# IDI2, Methylthioribose-1-phosphate isomerase in Zea mays

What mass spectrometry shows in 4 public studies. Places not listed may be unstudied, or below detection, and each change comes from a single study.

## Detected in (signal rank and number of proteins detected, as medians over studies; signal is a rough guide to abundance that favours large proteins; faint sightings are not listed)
- root [rank 330 of 970 (2 studies, 140 to 520)]

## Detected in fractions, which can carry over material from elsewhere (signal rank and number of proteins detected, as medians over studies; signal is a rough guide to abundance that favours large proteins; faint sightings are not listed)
- root, soluble fraction [rank 140 of 1100 (1 study)]
- leaf, depleted of abundant proteins [rank 510 of 2100 (1 study)]

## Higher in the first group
- drought (10 days) vs well-watered, in inbred B73 [RuBisCO-depleted leaf extracts of maize inbred B73]: 1.5x (n=3)

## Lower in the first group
- low nitrogen (10% N) vs high nitrogen (100% N) [roots of popcorn inbred line P2 (high nitrogen use efficiency) at V6 stage]: 3.8x (n=3)